Capping actin protein, gelsolin like (CAPG) in Equus caballus

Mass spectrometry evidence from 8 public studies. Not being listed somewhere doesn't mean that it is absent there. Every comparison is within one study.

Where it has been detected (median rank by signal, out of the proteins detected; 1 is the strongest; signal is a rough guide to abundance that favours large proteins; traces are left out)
myofibroblasts | rank 140 of 3200 (1 study)
common digital extensor tendon | rank 290 of 3800 (1 study)
superficial digital flexor tendon | rank 340 of 4600 (1 study)
deep digital flexor tendon | rank 380 of 3900 (1 study)
synovial fluid | rank 250 of 670 (1 study)
yolk sac fluid | rank 420 of 660 (1 study)
articular cartilage | rank 1200 of 3000 (1 study)
right atrium | rank 2200 of 3900 (2 studies, 2000 to 2300)
right ventricle | rank 2600 of 4600 (1 study)
left atrium | rank 2300 of 3500 (2 studies, 1600 to 3000)

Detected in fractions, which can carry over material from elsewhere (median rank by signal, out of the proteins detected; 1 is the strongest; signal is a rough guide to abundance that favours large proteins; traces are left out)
myofibroblasts, culture medium | rank 97 of 610 (1 study)
co-culture, culture medium | rank 120 of 600 (1 study)